Apc, Adenomatous polyposis coli protein in Mus musculus

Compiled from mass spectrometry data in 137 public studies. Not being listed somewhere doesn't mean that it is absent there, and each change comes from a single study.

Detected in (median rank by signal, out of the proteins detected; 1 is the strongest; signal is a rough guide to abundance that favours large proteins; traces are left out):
  cortical neurons (Mus musculus with West Nile virus) — no. 750 of 4800 (1 study)
  hepatoma cells — no. 1400 of 8600 (1 study)
  cortical neurons — no. 1200 of 6000 (5 studies, 540 to 2200)
  thalamus — no. 1900 of 8800 (1 study)
  pancreas — no. 1800 of 7400 (2 studies, 1400 to 2200)
  cultured hippocampal neurons — no. 1500 of 4400 (1 study)
  cortical GFP-negative cells — no. 1500 of 3900 (2 studies)
  prefrontal cortex — no. 2100 of 6200 (3 studies, 1800 to 2100)
  midbrain — no. 2000 of 5100 (1 study)
  cerebral cortex — no. 2300 of 5600 (10 studies, middle half 1800 to 2500)
  primary neurons — no. 3000 of 9200 (1 study)
  olfactory bulb — no. 2200 of 5200 (2 studies, 1600 to 2900)
  hippocampus — no. 2500 of 5300 (17 studies, middle half 2100 to 3200)
  embryo head — no. 3000 of 7400 (1 study)
  hypothalamus — no. 2800 of 6300 (5 studies, 1200 to 4000)
  stomach — no. 3200 of 7700 (1 study)
  glomeruli — no. 3600 of 9700 (1 study)
  retina — no. 2800 of 5800 (3 studies, 2200 to 3200)
  corpus callosum — no. 2700 of 5100 (2 studies, 1500 to 3800)
  striatum — no. 2900 of 5800 (6 studies, 610 to 3900)
  kidney — no. 3400 of 8200 (2 studies, 3100 to 3800)
  frontal cortex — no. 2800 of 5400 (2 studies, 2400 to 3200)
  hippocampal neurons — no. 3300 of 7300 (2 studies, 2500 to 4100)
  brain — no. 3000 of 6000 (21 studies, middle half 2000 to 3700)
  embryonic stem cells — no. 3500 of 6800 (5 studies, 1300 to 4700)
  cortico-hippocampal neurons — no. 2600 of 3800 (1 study)
  colon epithelial cells — no. 3700 of 7300 (2 studies, 3400 to 3900)
  mast cells — no. 3600 of 6600 (1 study)
  spinal cord neural stem cells — no. 3200 of 5400 (1 study)
  spinal cord stem cell cultures — no. 3200 of 4900 (1 study)
  liver — no. 3500 of 5800 (6 studies, 1900 to 3900)
  cerebellum — no. 3900 of 6600 (3 studies, 3800 to 4100)
  skin fibroblasts — no. 3600 of 5400 (1 study)
  cortex — no. 4200 of 6700 (1 study)
  podocytes — no. 4600 of 7400 (1 study)
  forebrain — no. 4800 of 7600 (1 study)
  posterior presomitic mesoderm — no. 4800 of 7400 (1 study)
  glomerulus — no. 4800 of 7200 (2 studies, 4000 to 5500)
  embryonic fibroblasts — no. 5200 of 8200 (3 studies, 4600 to 5400)
  lung — no. 5600 of 9700 (1 study)
  intestinal epithelial cells — no. 4900 of 7300 (1 study)
  anterior presomitic mesoderm — no. 5000 of 7500 (1 study)
  MIN6 cells — no. 5400 of 8300 (1 study)
  somites — no. 5200 of 7500 (1 study)

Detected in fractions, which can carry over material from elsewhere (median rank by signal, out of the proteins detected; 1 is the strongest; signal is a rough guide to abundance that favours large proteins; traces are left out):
  cerebral cortex, synaptoneurosomes — no. 1200 of 8600 (1 study)
  brain, membranes — no. 1000 of 4300 (2 studies, 1000 to 1100)
  brain, synaptoneurosomes — no. 1200 of 4300 (1 study)
  cerebral cortex, synaptosomes — no. 1500 of 6400 (2 studies, 1200 to 1800)
  hippocampus, synaptosomes — no. 1500 of 6400 (2 studies, 1200 to 1900)

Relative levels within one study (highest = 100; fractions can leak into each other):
  brain 100, kidney 42, liver 32
  brain 100, liver 44, kidney 40

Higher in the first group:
  CD3/CD28 stimulation for 48 h vs not stimulated, Foxk1 knockout — CD8+ T cells from wild-type mice — 1.8× (n=4)
  wild-type Citrobacter rodentium infection vs uninfected — intestinal epithelial cells isolated from the colon of mice — 1.6× (n=2)
  ischemia-reperfusion injury vs sham, both on control diet — kidney of male mice — 1.8× (n=3)
  Pkp2 conditional knockout vs control — right ventricle of mice — 1.4× (n=5)

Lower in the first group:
  4 weeks vs 1 week of age — brain of C57BL/6J mice — 2× (n=9)
  late 1-cell embryo vs MII oocyte — mouse oocytes and preimplantation embryos — 2.2× (n=3)
  IL-4 and IL-33 vs untreated — cultured primary mouse mast cells — 1.8× (n=4)
  IgE, IL-4 and IL-33 vs untreated — cultured primary mouse mast cells — 2× (n=4)

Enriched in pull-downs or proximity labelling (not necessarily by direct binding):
  anti-beta-catenin pull-down vs IgG control pull-down, in wild-type cells — BCR-ABL1 transformed mouse pre-B leukemia cells expressing Ikzf1 and Ikzf3 (non-targeting control CRISPR), anti-beta-catenin pull-downs vs BCR-ABL1 transformed mouse pre-B leukemia cells expressing Ikzf1 and Ikzf3 (non-targeting control CRISPR), anti-IgG control pull-downs — quantified only in WT beta-catenin IP (n=3)
  anti-beta-catenin pull-down vs IgG control pull-down, in Ikzf1/Ikzf3 knockout cells — BCR-ABL1 transformed mouse pre-B leukemia cells with Ikzf1 and Ikzf3 dual CRISPR knockout, anti-beta-catenin pull-downs vs BCR-ABL1 transformed mouse pre-B leukemia cells with Ikzf1 and Ikzf3 dual CRISPR knockout, anti-IgG control pull-downs — quantified only in KO beta-catenin IP (n=3)
  anti-beta-catenin pull-down vs control IgG — immunoprecipitates from BCR-ABL1-transformed mouse pre-B leukemia cells with inducible beta-catenin stabilization — quantified only in beta-catenin IP (n=3)
  anti-MYT1L pull-down vs IgG control, in wild-type mice — immunoprecipitates from brain hemispheres of newborn (P0) mice — 3300× (n=3)
  anti-MYT1L pull-down vs IgG control, in heterozygous Myt1l mutant mice — immunoprecipitates from brain hemispheres of newborn (P0) mice — 3800× (n=3)
  PSD95 turboID vs no turboID — streptavidin pull-downs of biotinylated proteins from mouse cortical neurons — 2.7× (n=2)
  BirA*-LSD1 pull-down vs BirA*-NLS, retinoic acid for 24 h — streptavidin pull-downs from mouse embryonic stem cells stably expressing BirA* fusion proteins — 4.3× (n=4)
  BirA*-LSD1 pull-down vs BirA*-NLS, retinoic acid for 66 h — streptavidin pull-downs from mouse embryonic stem cells stably expressing BirA* fusion proteins — 6.1× (n=4)
  FLAG-Eif4a2 PTC pull-down vs empty FLAG vector — anti-FLAG pull-downs from Eif4a2-knockout mouse embryonic stem cells — quantified only in Eif4a2 PTC (n=3)
  EED pull-down vs control IgG — co-immunoprecipitations from wild-type mouse embryonic stem cells — quantified only in EED pull-down (n=3)
  cilia-targeted BioID2 vs BioID2 alone, both wild type — streptavidin pull-downs from biotin-labelled mouse IMCD3 cells — 3.4× (n=6, technical repeats)
  BirA*-GIT1 proximity labelling vs BirA* alone — streptavidin pull-downs of biotinylated proteins from mouse im-PSC-C2 pancreatic fibroblasts — quantified only in GIT1 bait (n=3)
  BirA*-LPP proximity labelling vs BirA* alone — streptavidin pull-downs of biotinylated proteins from mouse im-PSC-C2 pancreatic fibroblasts — quantified only in LPP bait (n=3)
  BirA*-TRIP6 proximity labelling vs BirA* alone — streptavidin pull-downs of biotinylated proteins from mouse im-PSC-C2 pancreatic fibroblasts — quantified only in TRIP6 bait (n=3)
  BirA*-p130Cas proximity labelling vs BirA* alone — streptavidin pull-downs of biotinylated proteins from mouse im-PSC-C2 pancreatic fibroblasts — quantified only in p130Cas bait (n=3)
  Avi-PLEKHS1 pull-down vs untagged control pull-down, Pten wild type — streptavidin pull-downs from prostate of mice — 2.3× (n=2)
  PSD-targeted TurboID vs no TurboID — streptavidin pull-downs from somatosensory cortex of Tlx3-Cre mice (layer 5 IT neurons) — quantified only in Tlx3 PSD (n=2)
  PSD-targeted TurboID vs no TurboID — streptavidin pull-downs from somatosensory cortex of Sim1-Cre mice (layer 5 PT neurons) — quantified only in Sim1 PSD (n=2)

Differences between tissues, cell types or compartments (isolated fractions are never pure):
  cerebellum vs frontal cortex — Mus musculus — 1.6× lower (n=8)
  kidney vs brain — Mus musculus — 2.4× lower (n=2)
  kidney vs brain — Mus musculus — 2.5× lower (n=2)
  liver vs brain — Mus musculus — 3.1× lower (n=2)
  liver vs brain — Mus musculus — 2.3× lower (n=2)

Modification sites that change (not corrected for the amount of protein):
  S1040 phosphorylation (Q61315): insulin (100 nM, 10 min) vs no insulin, in control cells — mouse 3T3-L1 adipocytes differentiated in culture — 1.8× lower (n=6)
  S1040 phosphorylation (Q61315): insulin (100 nM, 10 min) vs no insulin, in dexamethasone-treated cells — mouse 3T3-L1 adipocytes differentiated in culture — 2.4× lower (n=4)
  S1040 phosphorylation (Q61315): 32 °C vs 37 °C, both in 350 mOsm/l medium — quiescent primary lung fibroblasts from mice, grown to confluence in culture — 1.5× higher (n=2)
  S1342 phosphorylation (Q61315): high KCl (56 mM, 5 min) vs low KCl (5.6 mM, 5 min) — cultured hippocampal neurons from mouse embryos (DIV21) — 2× higher (n=4)
  S1370 phosphorylation (Q61315): dexamethasone vs untreated, both insulin-stimulated — mouse 3T3-L1 adipocytes differentiated in culture — 1.9× lower (n=4)
  S1370 phosphorylation (Q61315): TrkC D240A;D242A knock-in vs wild type — cortex of 4-6 week-old mice — 1.3× lower (n=4)
  S1370 phosphorylation (Q61315): 72 h of epiblast-like cell induction vs untreated — mouse embryonic stem cells (E14TG2a) differentiated towards epiblast-like cells — 2.1× lower (n=4)
  S1370 and/or S1384 phosphorylation (Q61315): Ybx1 shRNA knockdown vs non-targeting shRNA — mouse Ba/F3 pro-B cells expressing JAK2 V617F — 1.6× higher (n=4)
  S1384 phosphorylation (Q61315): 72 h of epiblast-like cell induction vs untreated — mouse embryonic stem cells (E14TG2a) differentiated towards epiblast-like cells — 2.1× lower (n=4)
  S1557 phosphorylation (Q61315): Ybx1 shRNA knockdown vs non-targeting shRNA — mouse Ba/F3 pro-B cells expressing JAK2 V617F — 1.7× lower (n=4)
  S1608 phosphorylation (Q61315): high KCl (56 mM, 5 min) vs low KCl (5.6 mM, 5 min) — cultured hippocampal neurons from mouse embryos (DIV21) — 1.9× higher (n=4)
  S1855 phosphorylation (Q61315): 1 h of epiblast-like cell induction vs untreated — mouse embryonic stem cells (E14TG2a) differentiated towards epiblast-like cells — 5.5× lower (n=4)
  S1855 phosphorylation (Q61315): 6 h of epiblast-like cell induction vs untreated — mouse embryonic stem cells (E14TG2a) differentiated towards epiblast-like cells — 11× lower (n=4)
  S1855 phosphorylation (Q61315): 72 h of epiblast-like cell induction vs untreated — mouse embryonic stem cells (E14TG2a) differentiated towards epiblast-like cells — quantified only in 0 min (n=4)
  S2057+S2063 phosphorylation (Q61315): TrkC D240A;D242A knock-in vs wild type — cortex of 4-6 week-old mice — 1.5× higher (n=4)
  S2129 phosphorylation (Q61315): 4OHT induction of cRAF-ErT2 (2 h) vs non-induced, both with DMSO — Erk1-knockout, Erk2-null mouse embryonic stem cells expressing analogue-sensitive Erk2 Q103A and inducible cRAF-ErT2 — 1.6× higher (n=3)
  S2260 phosphorylation (Q61315): chronic insulin vs untreated, both insulin-stimulated — mouse 3T3-L1 adipocytes differentiated in culture — 1.8× higher (n=4)
  S2283 phosphorylation (Q61315): chronic insulin vs untreated, both insulin-stimulated — mouse 3T3-L1 adipocytes differentiated in culture — 1.7× higher (n=4)
  S2283 phosphorylation (Q61315): dexamethasone vs untreated, both insulin-stimulated — mouse 3T3-L1 adipocytes differentiated in culture — 1.5× lower (n=4)
  S2283 phosphorylation (Q61315): dexamethasone vs untreated, both unstimulated — mouse 3T3-L1 adipocytes differentiated in culture — 1.8× lower (n=4)
  S2330 phosphorylation (Q61315): high KCl (56 mM, 5 min) vs low KCl (5.6 mM, 5 min) — cultured hippocampal neurons from mouse embryos (DIV21) — 1.7× lower (n=4)
  S2350 phosphorylation (Q61315): high KCl (56 mM, 5 min) vs low KCl (5.6 mM, 5 min) — cultured hippocampal neurons from mouse embryos (DIV21) — 1.8× lower (n=4)
  S2374 phosphorylation (Q61315): 4OHT induction of cRAF-ErT2 (2 h) vs non-induced, both with DMSO — Erk1-knockout, Erk2-null mouse embryonic stem cells expressing analogue-sensitive Erk2 Q103A and inducible cRAF-ErT2 — 1.4× higher (n=3)
  S2466 phosphorylation (Q61315): 72 h of epiblast-like cell induction vs untreated — mouse embryonic stem cells (E14TG2a) differentiated towards epiblast-like cells — quantified only in 0 min (n=4)
  S2469 phosphorylation (Q61315): dexamethasone vs untreated, both unstimulated — mouse 3T3-L1 adipocytes differentiated in culture — 1.7× lower (n=4)
  S2473 phosphorylation (Q61315): chronic insulin vs untreated, both insulin-stimulated — mouse 3T3-L1 adipocytes differentiated in culture — 2.4× higher (n=4)
  S2473 phosphorylation (Q61315): HBSS starvation (1 h) vs fed DMEM, in ULK1-re-expressing cells — ULK1/ULK2 double knockout mouse embryonic fibroblasts — 1.5× lower (n=5)
  S2473 phosphorylation (Q61315): 72 h of epiblast-like cell induction vs untreated — mouse embryonic stem cells (E14TG2a) differentiated towards epiblast-like cells — 3.9× lower (n=4)
  S2533 and/or S2535 phosphorylation (Q61315): insulin (100 nM, 10 min) vs no insulin, in control cells — mouse 3T3-L1 adipocytes differentiated in culture — 1.8× lower (n=6)
  S2533 and/or S2535 phosphorylation (Q61315): chronic insulin vs untreated, both insulin-stimulated — mouse 3T3-L1 adipocytes differentiated in culture — 3.5× higher (n=4)
  S2533 and/or S2535 phosphorylation (Q61315): dexamethasone vs untreated, both insulin-stimulated — mouse 3T3-L1 adipocytes differentiated in culture — 1.5× lower (n=4)
  S2533 and/or S2535 phosphorylation (Q61315): dexamethasone vs untreated, both unstimulated — mouse 3T3-L1 adipocytes differentiated in culture — 1.6× lower (n=4)
  S2533 and/or S2535 phosphorylation (Q61315): JAK2 V617F vs wild-type JAK2, both untreated — mouse Ba/F3 pro-B cells expressing JAK2 — 3.2× lower (n=4)
  S2533 and/or S2535 phosphorylation (Q61315): EPO vs untreated, wild-type JAK2 — mouse Ba/F3 pro-B cells expressing JAK2 — 2.1× lower (n=4)
  S2535 phosphorylation (Q61315): Ybx1 shRNA knockdown vs non-targeting shRNA — mouse Ba/F3 pro-B cells expressing JAK2 V617F — 1.6× higher (n=4)
  S2713 phosphorylation (Q61315): etoposide (0.5 µM, 4 h) vs untreated — mouse embryonic stem cells grown in SILAC medium — 1.9× lower (n=2)
  S2726 phosphorylation (Q61315): insulin stimulation vs no insulin, both untreated — 3T3-L1 adipocytes differentiated in culture from fibroblasts — quantified only in control insulin (n=4)
  S2796 phosphorylation (Q61315): norepinephrine (30 min) vs untreated — isolated pancreatic islets of mice — 1.4× lower (n=3)
  S288 phosphorylation (Q61315): 72 h of epiblast-like cell induction vs untreated — mouse embryonic stem cells (E14TG2a) differentiated towards epiblast-like cells — 32× lower (n=4)
  S742 phosphorylation (Q61315): TrkC D240A;D242A knock-in vs wild type — cortex of 4-6 week-old mice — 1.3× lower (n=4)
  S778 phosphorylation (Q61315): BCNU and auranofin (2 h) vs untreated, both stimulated with insulin — 3T3-L1 adipocytes differentiated in culture from fibroblasts — 1.5× lower (n=4)
  S778 phosphorylation (Q61315): TrkC D240A;D242A knock-in vs wild type — cortex of 4-6 week-old mice — 1.7× lower (n=4)
  S96 phosphorylation (Q61315): pilocarpine-induced status epilepticus vs mock treatment, both 4 h after, diazepam given to both — hippocampus of adult male C57BL/6N mice — 1.4× lower (n=4)
  S985 phosphorylation (Q61315): dexamethasone vs untreated, both unstimulated — mouse 3T3-L1 adipocytes differentiated in culture — 1.6× lower (n=4)
  T1265 and/or S1270 phosphorylation (Q61315): 72 h of epiblast-like cell induction vs untreated — mouse embryonic stem cells (E14TG2a) differentiated towards epiblast-like cells — quantified only in 0 min (n=4)
  T1437 phosphorylation (Q61315): 32 °C vs 37 °C, both in 350 mOsm/l medium — quiescent primary lung fibroblasts from mice, grown to confluence in culture — 1.3× higher (n=2)
  T2016 and/or S2021 phosphorylation (Q61315): 24 h of epiblast-like cell induction vs untreated — mouse embryonic stem cells (E14TG2a) differentiated towards epiblast-like cells — 4.9× lower (n=4)
  T2016 and/or S2021 phosphorylation (Q61315): 72 h of epiblast-like cell induction vs untreated — mouse embryonic stem cells (E14TG2a) differentiated towards epiblast-like cells — 7.5× lower (n=4)
  T2676 phosphorylation (Q61315): compound 258 (30 min) vs vehicle (30 min) — muscle bundles of mice — 6.2× lower (n=5)
  Y861 phosphotyrosine (Q61315): Fgfr2 lacking exon 18 vs full-length Fgfr2 — mouse NMuMG mammary epithelial cells stably expressing the indicated construct — 1.8× higher (n=3)